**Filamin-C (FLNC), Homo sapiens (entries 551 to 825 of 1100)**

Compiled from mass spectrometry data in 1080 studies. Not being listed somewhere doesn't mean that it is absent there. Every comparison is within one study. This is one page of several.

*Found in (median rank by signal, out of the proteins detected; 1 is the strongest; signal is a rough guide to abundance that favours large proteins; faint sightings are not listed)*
MCF7 and T47D cells	#4000 of 7400 (1 study)
A549 cells (Homo sapiens with Human adenovirus C serotype 5)	#3500 of 5600 (1 study)
bronchial epithelial cells (Homo sapiens with Severe acute respiratory syndrome-related coronavirus)	#3600 of 5400 (1 study)
mobilized peripheral blood CD34+ cells	#4400 of 8300 (1 study)
jejunal mucosa	#3900 of 6400 (1 study)
RCC4 cells	#3900 of 6300 (1 study)
MM.1S cells	#3600 of 5400 (1 study)
A549-ACE2 cells	#3900 of 6300 (1 study)
telencephalic organoids	#3800 of 5900 (1 study)
ME-1 cells	#3800 of 5800 (1 study)
A549-ACE2 cells (Homo sapiens with Severe acute respiratory syndrome coronavirus 2)	#4000 of 6300 (1 study)
double-positive cells	#3900 of 5800 (1 study)
OV231 cells	#4300 of 7200 (1 study)
VCaP cells	#4400 of 7100 (1 study)
GSC456 glioblastoma stem cells	#4500 of 7000 (1 study)
H441 cells	#4800 of 7600 (1 study)
THP-1 macrophages (Homo sapiens with Vaccinia virus)	#4700 of 7200 (1 study)

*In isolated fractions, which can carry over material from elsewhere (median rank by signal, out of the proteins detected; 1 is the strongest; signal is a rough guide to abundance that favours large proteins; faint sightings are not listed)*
iPSC-derived cortical neurons, insoluble fraction	#9 of 3200 (1 study)
fibroblasts, cytosol	#14 of 6100 (1 study)
myotubes, culture medium	#9 of 2500 (1 study)
U2OS cells, microtubule-enriched residue	#10 of 2800 (1 study)
fibroblasts, cytosol (Homo sapiens with Murine respirovirus)	#15 of 5900 (1 study)
cancer-associated fibroblasts, culture medium	#19 of 4100 (1 study)
cancer-associated myofibroblasts, culture medium	#10 of 1000 (1 study)
spinal cord, synaptoneurosomes	#24 of 5500 (1 study)
fibroblasts, nucleus	#38 of 6600 (1 study)
fibroblasts, nucleus (Homo sapiens with Murine respirovirus)	#40 of 6600 (1 study)
pancreatic stellate cells, culture medium	#23 of 2100 (1 study)
fibroblasts, organelles (Homo sapiens with Murine respirovirus)	#41 of 6700 (1 study)
RPE1 cells, DNA-protein cross-links	#25 of 2200 (1 study)
foreskin fibroblasts, cytoplasm	#42 of 5900 (1 study)
U2OS cells, SDS-insoluble fraction	#18 of 1000 (1 study)
fibroblasts, organelles	#47 of 6700 (1 study)
breast fibroblasts, extracellular vesicles	#27 of 1100 (1 study)
trophectoderm stem cells, nanovesicles	#40 of 2100 (1 study)
HIPEC cells, extracellular vesicles (Homo sapiens with Human betaherpesvirus 5)	#42 of 2300 (1 study)
lung cancer cell lines, culture medium	#57 of 4100 (1 study)
skeletal muscle, mitochondria-enriched fraction	#30 of 1100 (1 study)
keratinocytes, integrin adhesion complexes	#36 of 1500 (1 study)
MDA-MB-231 cells, culture medium	#50 of 2700 (3 studies, 42 to 240)
H1299 cells, nuclear inclusions	#56 of 3300 (1 study)
virions (Human betaherpesvirus 5 with Homo sapiens)	#51 of 2800 (1 study)
HIPEC cells, extracellular vesicles	#46 of 2200 (1 study)
vascular smooth muscle cells, extracellular matrix	#23 of 480 (1 study)
dermal fibroblasts, extracellular matrix	#41 of 1400 (1 study)
HF-TERT fibroblasts, cell surface (Homo sapiens with human cytomegalovirus)	#46 of 1700 (1 study)
HCA2 fibroblasts, cytosol	#20 of 300 (1 study)
IMR-90 cells, soluble fraction	#98 of 7100 (1 study)
aorta, heparin cation exchange peak	#51 of 1900 (1 study)
colorectal cancer cell lines, culture medium	#78 of 4100 (1 study)
trophectoderm stem cells, extracellular vesicles	#64 of 2300 (1 study)
Huh7 cells, cytoplasm	#100 of 5700 (1 study)
ASC52telo cells, extracellular vesicles	#84 of 3700 (1 study)
OVCAR-8 cells, cell surface	#52 of 1300 (1 study)
U2OS cells, mitochondria	#66 of 2100 (1 study)
WI-26 fibroblasts, culture medium	#64 of 2000 (1 study)
RPE1 cells, chromatin	#100 of 4600 (1 study)
iPSC-derived astrocytes, culture medium	#85 of 3100 (1 study)
dental pulp stem cells, culture medium	#76 of 2300 (1 study)
IMR-90 cells, lysosomes	#58 of 1300 (1 study)
HPDE cells, culture medium	#71 of 2000 (1 study)
iPSC-derived astrocytes, extracellular vesicles	#100 of 3600 (1 study)
endothelial cells, soluble fraction	#40 of 530 (1 study)
aorta, anion exchange late peak	#62 of 1200 (1 study)
IMR-90 cells, insoluble fraction	#170 of 7300 (1 study)
podocytes, integrin adhesion complexes	#36 of 320 (1 study)
iPSC-derived astrocytes, extracellular vesicles (Homo sapiens with JC polyomavirus)	#120 of 3600 (1 study)
trophectoderm stem cells, cell surface	#65 of 1000 (1 study)
pancreatic stellate cells, cell surface	#92 of 1800 (1 study)
aorta, whole extract	#80 of 1200 (1 study)
pancreatic cancer cell lines, culture medium	#150 of 4100 (1 study)
iPSC-derived cardiomyocytes, culture medium	#95 of 1500 (1 study)
HUVEC, culture medium	#140 of 3100 (1 study)
dermal fibroblasts, culture medium	#96 of 1500 (2 studies, 56 to 140)
brain microvascular endothelial cells, extracellular vesicles	#120 of 2200 (2 studies, 110 to 120)
engineered vascular tissue, soluble extract	#220 of 8100 (1 study)
aorta, anion exchange early peak	#87 of 1200 (1 study)
H1299 cells, extracellular vesicles	#65 of 640 (1 study)
bone marrow mesenchymal stem cells, culture medium	#78 of 870 (1 study)
stem cells from human exfoliated deciduous teeth, culture medium	#120 of 2100 (1 study)
HFFF-TERT fibroblasts, cell surface	#120 of 1900 (2 studies, 81 to 170)
adipocytes, culture medium	#120 of 1600 (1 study)
skin fibroblasts, extracellular vesicles	#70 of 520 (1 study)
appendix, lysosome-enriched fraction	#140 of 2100 (1 study)
wastewater, soluble fraction (Homo sapiens with Sus scrofa with Gallus gallus with Bos taurus with Rattus norvegicus with Mus musculus)	#77 of 620 (1 study)
dermis, salt-extractable matrix	#79 of 640 (1 study)
U2OS cells, nucleus	#180 of 3100 (1 study)
U2OS cells, mitochondria-enriched membranes	#200 of 3900 (1 study)
cerebral cortex, microvessels	#250 of 6100 (1 study)
fibroblasts, mitochondria-enriched membranes	#180 of 3100 (1 study)
engineered vascular tissue, ECM-enriched extract (guanidine)	#300 of 7800 (1 study)
lung fibroblasts, extracellular matrix	#100 of 850 (1 study)
spinal cord, insoluble fraction	#90 of 690 (1 study)
HBEC34-KT cells, culture medium	#250 of 5000 (1 study)
left ventricle, extracellular matrix	#49 of 190 (1 study)
MRC-5 cells, extracellular vesicles	#100 of 860 (2 studies, 74 to 140)
HCC4011 cells, culture medium	#110 of 850 (1 study)
PC-3 cells, extracellular vesicles	#180 of 2300 (2 studies, 150 to 200)
PC-3 cells, membranes	#250 of 4600 (1 study)
induced pluripotent stem cells, culture medium	#150 of 1600 (1 study)
adipose-derived mesenchymal stromal cells, culture medium	#110 of 870 (4 studies, 78 to 140)
HepG2 cells, mitochondria	#160 of 1700 (1 study)
UL3 cells, acid-soluble proteins	#77 of 340 (1 study)
MCF-12F cells, mitochondria	#190 of 2100 (1 study)
mesenchymal stromal cells, extracellular vesicles	#200 of 2200 (1 study)
bone marrow mesenchymal stromal cells, culture medium	#190 of 1900 (1 study)
RPE-1 cells, cell-derived extracellular matrix	#150 of 1200 (1 study)
fibroblasts, mitochondria	#210 of 2300 (1 study)
MDA-MB-231 cells, extracellular vesicles	#200 of 1900 (5 studies, 81 to 490)
mesenchymal stem cells, culture medium	#140 of 950 (1 study)
angular gyrus, sarkosyl-insoluble fraction	#400 of 7500 (1 study)
breast cancer bone metastatic cells, Dact1 condensates	#160 of 1100 (1 study)
CD4+ T cells, cell surface	#98 of 420 (1 study)
HUVEC, extracellular matrix deposit	#210 of 1700 (1 study)
vascular smooth muscle cells, extracellular vesicles	#250 of 2300 (2 studies, 23 to 480)
U2OS cells, mitochondrial membranes	#320 of 3600 (1 study)
iPSC-derived cardiac fibroblast matrix, decellularized extracellular matrix	#400 of 5700 (1 study)
MDA-MB-231 cells, cytosol	#350 of 4200 (1 study)
NCCIT cells, membranes	#310 of 3400 (1 study)
MRC-5 cells, membranes	#290 of 2800 (1 study)
foreskin fibroblasts, nucleus	#370 of 4500 (1 study)
AC16 cells, extracellular vesicles	#250 of 2000 (1 study)
myoblasts, membranes	#320 of 3000 (1 study)
3D bone model, culture medium	#290 of 2300 (1 study)
U2OS cells, chromatin	#370 of 3600 (2 studies, 280 to 460)
Caco-2 cells, culture medium	#300 of 2200 (1 study)
HS-5 cells, culture medium	#280 of 1900 (1 study)
T47D cells, mitochondria	#300 of 2100 (1 study)
adipose-derived stem cells, culture medium	#180 of 700 (1 study)
SHEP21N cells, membranes	#400 of 3200 (1 study)
white matter, extracellular vesicles	#420 of 3500 (1 study)
endothelial cell-pericyte junctions, cell-cell junctions	#190 of 630 (1 study)
cerebral cortex, synaptoneurosomes	#560 of 5400 (1 study)
nasal epithelial cells, mucus	#490 of 4000 (1 study)
786-O cells, extracellular vesicles	#210 of 690 (1 study)
K562 cells, extracellular vesicles	#330 of 1700 (2 studies, 320 to 340)
amniotic fluid, depleted of abundant proteins (Homo sapiens with Human cytomegalovirus)	#260 of 960 (1 study)
Caco-2 cells, extracellular vesicles	#350 of 1700 (1 study)
rhabdomyosarcoma cells, membranes	#570 of 4500 (1 study)
bronchial epithelial cells, mucus	#550 of 4000 (1 study)
placenta, extracellular matrix	#310 of 1100 (1 study)
MDA-MB-231 cells, mitochondria	#430 of 2100 (1 study)
adipocytes, mitochondria	#440 of 2000 (1 study)
HCT116 cells, cytoplasm	#540 of 3000 (2 studies, 130 to 960)
Huh7 cells, nucleus	#680 of 4200 (1 study)
kidney organoids, extracellular matrix	#620 of 3500 (1 study)
LNCaP cells, extracellular vesicles	#650 of 3800 (1 study)
brain white matter, myelin	#740 of 4600 (1 study)
LAPC-4 cells, extracellular vesicles	#830 of 5600 (1 study)
ARPE-19 cells, extracellular vesicles	#480 of 1700 (1 study)
PANC-1 cells, culture medium	#470 of 1600 (1 study)
Expi293F cells, extracellular vesicles	#650 of 2900 (1 study)
HEK293 cells, culture medium	#640 of 2500 (1 study)
HEK293F cells, cytoplasm	#1000 of 5700 (1 study)
colorectal cancer organoids, culture medium	#860 of 3700 (1 study)
kidney organoids, cellular fraction	#940 of 4100 (1 study)
N/TERT keratinocytes, cell surface	#800 of 2800 (1 study)
MDA-MB-231 cells, nucleus	#1000 of 4600 (1 study)
A549 cells, late endosomes (Homo sapiens with Influenza A virus)	#1300 of 7200 (1 study)
MDA-MB-231 cells, membranes	#1100 of 4300 (1 study)
16HBE14o- cells, microvesicles	#1000 of 3800 (1 study)
HEK293 cells, chromatin	#1100 of 4500 (1 study)
retina, RIPA buffer extract	#1200 of 4600 (1 study)
metastatic melanoma tissue, extracellular vesicles	#1400 of 6000 (1 study)
angular gyrus, Sarkosyl-soluble fraction	#1200 of 4000 (1 study)
HEK293T cells, extracellular vesicles	#1200 of 4200 (1 study)
HEK293F cells, nucleus	#1400 of 5100 (1 study)
HEK293T cells, microsomes	#1500 of 6400 (1 study)

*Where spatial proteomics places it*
cytoplasm	MRC-5 cells, fibroblasts, liver
cytosol	U2OS cells, SGBS adipocytes, SGBS preadipocytes, iPSC-CMs, A549 cells

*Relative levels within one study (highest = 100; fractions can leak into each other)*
pleura cancer cell lines 100, autonomic ganglia cancer cell lines 43, thyroid cancer cells 27, soft tissue cancer cell lines 23, down to haematopoietic and lymphoid cancer cell lines 3
HCC1937 cells 100, HCC1569 cells 39, HCC1187 cells 30, BT-549 cells 21, down to LCC2 cells 17
CAL-51 cells 100, MDA-MB-157 cells 95, HCC1143 cells 25, SUM149PT cells 23, down to T47D cells 15
MDA-MB-231 cells 100, HCC1937 cells 16, SUM185PE cells 12, BT-549 cells 12, down to HCC2157 cells 10
neural progenitor cells 100, induced pluripotent stem cells 17, cortical neurons 14
hepatic stellate cells 100, liver sinusoidal endothelial cells 20, hepatocytes 1, Kupffer cells 1
foreskin fibroblasts 100, embryoid bodies 27, induced pluripotent stem cells 15
induced pluripotent stem cells 100, RKO cells 24, HT-29 cells 18
foreskin fibroblasts 100, embryoid bodies 33, embryonic stem cells 21
foreskin fibroblasts 100, embryoid bodies 32, embryonic stem cells 27
A-498 cells 100, ECRF24 cells 62, ACHN cells 42, Caki-1 cells 3
KG-1 cells 100, NB4 cells 31, ME-1 cells 8, PLB-985 cells 4, down to THP-1 cells 2
SK-MEL-3 cells 100, RPMI-7951 cells 95, G-361 cells 56, A375 cells 43, down to SH-4 cells 8
CCRF-HSB-2 cells 100, PEER cells 98, MHH-CALL-2 cells 92, DND-41 cells 80, down to COG-LL-394h cells 31
KYSE-270 cells 100, SU.86.86 cells 36
foreskin fibroblasts 100, 2102Ep cells 46, embryonic stem cells 5
fibroblastic foci 100, mature scar 22, lung alveoli 6
spinal cord 100, cerebellar white matter 38, cerebellar cortex 33, lateral ganglionic eminence 15, down to cerebral cortex 4
HFE cells 100, NUGC cells 1, MKN cells 1
iPSC-derived endothelial cells 100, HUVEC 79, induced pluripotent stem cells 3
fractions of trophectoderm stem cells: whole 100, extracellular vesicles 40, nanovesicles 34
SK-N-AS cells 100, HEK293T cells 6, Jurkat cells 4, CAL-33 cells 4
U2OS cells 100, RPE1 cells 90, HCT116 cells 11, HEK293T cells 7
BLM cells 100, SK-MEL-147 cells 94, K562 cells 93, LPS141 cells 55, down to NCI-H2030 cells 3
cancer-associated fibroblasts culture medium 100, lung cancer cell lines culture medium 28, colorectal cancer cell lines culture medium 25, pancreatic cancer cell lines culture medium 23
SW1990 cells 100, PANC-1 cells 21, Panc 10.05 cells 3, HPAC cells 1, down to AsPC-1 cells 1
U2OS cells 100, K562 cells 68, GAMG cells 24, HEK293 cells 12, down to LNCaP cells 1
GIN31 cells 100, astrocytes 59, GIN8 cells 31, GIN28 cells 20
GIN31 cells membranes 100, astrocytes membranes 74, GIN8 cells membranes 50, GIN28 cells membranes 33
pancreatic stellate cells 100, PANC-1 and stellate cell co-culture 24, PANC-1 cells 1
ES-2 cells 100, KURAMOCHI cells 73, IGROV1 cells 23, SK-OV-3 cells 16, down to A2780 cells 5
gastric tumor stroma 100, gastric tumor tissue 17, gastric tumor tissue immune cells 12
fractions of neural stem cells: cytosol 100, whole 85, nucleus 43
K562 cells 100, MOLM-16 cells 10, NOMO-1 cells 6
MDA-MB-231 cells 100, MCF10A cells 1, BT-549 cells 1
fractions of HEK293T cells: whole 100, REEP5-positive ER membrane vesicles 60, microsomes 56
fractions of MDA-MB-231 cells: motile vesicles 100, blebbisomes 87, large extracellular vesicles 70, small extracellular vesicles 39

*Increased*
human 22Rv1 prostate cancer cells vs human RWPE-1 benign prostate epithelial cells; 22Rv1 prostate cancer cells vs benign RWPE-1 cells, both in MEM: 1.9x (n=3)
human A1847 ovarian cancer cells; dBET6-resistant vs parental: 2.8x (n=4)
human A1847 ovarian cancer cells; thalidomide-degrader-resistant vs parental: 1.7x (n=4)
human A673 Ewing sarcoma cells with doxycycline-inducible EWSR1-FLI1 shRNA; doxycycline-induced EWSR1-FLI1 knockdown vs untreated: 2.6x (n=3)
primary normal human bronchial epithelial cells (NHBE) grown in culture; SARS-CoV infection vs mock, both vehicle-treated: 1.7x (n=6)
primary normal human bronchial epithelial cells (NHBE) grown in culture; SARS-CoV-2 infection vs mock, both vehicle-treated: 2.3x (n=6)
human clear cell renal cell carcinoma (ccRCC) cell line cells; STBD1 siRNA knockdown vs control siRNA: 1.6x (n=3)
colorectal carcinoma tissue vs colorectal adenoma tissue; colorectal cancer vs adenoma: 2.3x (n=30)
embryoid bodies differentiated from human hi12 iPSCs vs human hi12 induced pluripotent stem cells; embryoid bodies vs iPSCs: 1.8x (n=3)
embryoid bodies differentiated from human H9 embryonic stem cells vs human H9 embryonic stem cells; embryoid body differentiation vs undifferentiated stem cells: 1.6x (n=3)
esophageal biopsies from humans; Barrett's esophagus vs normal esophagus: 2.7x (n=5)
nuclear fraction of primary human foreskin fibroblasts; HSV-1 RF (3 h) vs mock: 2.3x (n=3)
frontal cortex tissue homogenates from human donors; cerebral amyloid angiopathy vs non-demented controls (Braak 0-3): 1.5x (n=5)
human gingival fibroblasts cultured in vitro; HSV-1 infection 36 h vs 0 h: 1.6x (n=3)
human gingival fibroblasts cultured in vitro; HSV-1 infection 48 h vs 0 h: 1.7x (n=3)
human gingival fibroblasts cultured in vitro; HSV-1 infection 72 h vs 0 h: 1.6x (n=3)
human HAP1 cells; NAA30 knockout vs wild type: 18x (n=4)
human HAP1 cells; NAA35 knockout vs wild type: 20x (n=4)
human HAP1 cells; NAA38 knockout vs wild type: 17x (n=4)
human HCC827 lung adenocarcinoma cells; gefitinib-resistant HCC827/GR vs parental HCC827: 16x (n=3)
human HCCLM3 hepatocellular carcinoma cells; TGFB1 (10 ng/mL, 48 h) vs untreated: 1.7x (n=3)
human HCT116 colorectal carcinoma cells; auranofin vs untreated control: 1.5x (n=3)
human HEK293 cells; Tip60 overexpression vs wild type: 1.6x (n=3)
human HEK293 cells; MRPS31 knockout vs wild type: 2x (n=4)
human HEK293 cells; COX6B1 knockout vs wild type: 4.2x (n=3)
human HEK293 cells; ATP5F1B knockout vs wild type: 26x (n=3)
human HEK293 cells; SDHA knockout vs control: 17x (n=3)
human HEK293 wild-type cells; hypoxia (1% O2, 1 week) vs normoxia (21% O2): 5.9x (n=3)
human HEK cells with inducible His-tagged SPG7; doxycycline-induced SPG7 E409Q vs uninduced (DMSO): 2.5x (n=5)
human HEK293T cells; chronic heat stress 39 °C for 4 days vs 37 °C, Hsp90α knockout: 1.9x (n=3)
human HEK293T cells; chronic heat stress 39 °C for 4 days vs 37 °C, Hsp90β knockout: 1.6x (n=3)
human HEK293T cells; NDUFA8 knockout vs wild type: 2x (n=3)
human HEK293T cells; NDUFAF1 knockout vs wild type: 1.7x (n=3)
human HEK293T cells; NDUFB10 knockout vs wild type: 1.6x (n=3)
human HEK293T cells; ATP5PD knockout vs wild type: 2.3x (n=3)
human HEK293T cells; MG132 vs DMSO in complete medium: 1.8x (n=4)
human HEK293T cells; MG132 vs DMSO in cysteine-free medium: 1.7x (n=4)
human induced pluripotent stem cells undergoing hepatogenic differentiation; day 12 of hepatogenic differentiation vs day 0 undifferentiated: 5.8x (n=4)
human induced pluripotent stem cells undergoing hepatogenic differentiation; day 12 of HC3X differentiation vs day 0 undifferentiated: 2.9x (n=4)
hepatic progenitor cells (day 9 of differentiation) derived from human embryonic stem cells; HNF4A SUMO consensus motif mutant (K365R, D367A) vs wild type, at day 9: 2.1x (n=4)
human embryonic stem cell-derived skeletal muscle myotubes (GENEA016 line) differentiated in culture; follistatin vs untreated: 1.6x (n=3)
human HT-1080 fibrosarcoma cells; elesclomol with CuCl2 vs vehicle (DMSO): 1.5x (n=3)
human HT29 colorectal cancer cells; PHD2 and GSTP1 double knockout vs control: 1.8x (n=3)
human hTERT RPE-1 retinal pigment epithelial cells; ionizing radiation-induced senescence vs proliferating cells: 1.9x (n=4)
human Huh7.5 hepatoma cells transduced with lentivirus; dengue virus 2 infection vs mock, in empty-vector control cells: quantified only in control DENV (n=5)
induced hepatocytes differentiated from human iPSCs in culture vs human induced pluripotent stem cells; induced hepatocytes vs iPSCs, both control: 5.6x (n=5)
human hiPSC-derived Ngn2-induced neurons vs human hiPSCs; Ngn2-induced neurons (18 days) vs hiPSCs: 20x (n=2)
human iPSC-derived NGN2-induced glutamatergic neurons; differentiation time point 10 vs time point 1: 3.1x (n=2)
H9 human embryonic stem cells differentiating into induced neurons by NGN2 induction; day 4 vs day 0 of neuronal differentiation: 1.9x (n=2)
H9 human embryonic stem cells differentiating into induced neurons by NGN2 induction; day 6 vs day 0 of neuronal differentiation: 1.8x (n=2)
H9 human embryonic stem cells differentiating into induced neurons by NGN2 induction; day 8 vs day 0 of neuronal differentiation: 1.5x (n=2)
day-12 induced neurons derived from human H9 embryonic stem cells; Torin vs untreated, in quintuple ER-phagy receptor knockout: 1.7x (n=3)
human iPSC-derived NGN2-induced glial-free excitatory neurons (igNeurons) differentiated from iPSCs; 9 days of differentiation vs undifferentiated iPSCs: 20x (n=3)
human H9 embryonic stem cell-derived induced neurons at day 20 of differentiation; ATG12 knockout vs wild type: 1.4x (n=4)
human iPSC-derived cells carrying doxycycline-inducible NGN2, cultured feeder-free; day 7 of neuronal induction vs undifferentiated iPSCs: 12x (n=3)
human iPSC-derived cells carrying doxycycline-inducible NGN2, cultured feeder-free; day 14 of neuronal induction vs undifferentiated iPSCs: 7.4x (n=3)
decellularized extracellular matrix deposited by iPSC-derived cardiac fibroblasts; pro-fibrotic conditions (no bFGF, higher seeding density) vs control (bFGF): 5x (n=3)
human iPSC-derived cardiomyocytes; day 60 vs day 5 of maturation, wild type: 11x (n=3)
human iPSC-derived cardiomyocytes; day 60 vs day 5 of maturation, cTnC D65A mutant: 3.2x (n=3)
human iPSC-derived cortical neurons; HTT antisense oligonucleotide vs non-targeting control antisense oligonucleotide: 2x (n=5)
human iPSC-derived endothelial cells vs human induced pluripotent stem cells; iPSC-derived endothelial cells (day 21) vs undifferentiated iPSCs: 32x (n=3)
human induced pluripotent stem cells differentiated into keratinocytes in culture; day 17 of differentiation vs day 0: 4.4x (n=5)
human KOLF2.1J iPSCs differentiated into neurons in culture; day 3 of neuronal differentiation vs undifferentiated iPSCs: 11x (n=5)
human KOLF2.1J iPSCs differentiated into neurons in culture; day 7 of neuronal differentiation vs undifferentiated iPSCs: 13x (n=5)
human KOLF2.1J iPSCs differentiated into neurons in culture; day 10 of neuronal differentiation vs undifferentiated iPSCs: 9.7x (n=5)
human KOLF2.1J iPSCs differentiated into neurons in culture; day 14 of neuronal differentiation vs undifferentiated iPSCs: 6.8x (n=5); this study has 2 more such comparisons
human NGN3-inducible iPSC-derived neurons (NGN3m line) differentiated in culture; day 1 vs day 0 of doxycycline-induced NGN3 differentiation: 4x (n=3)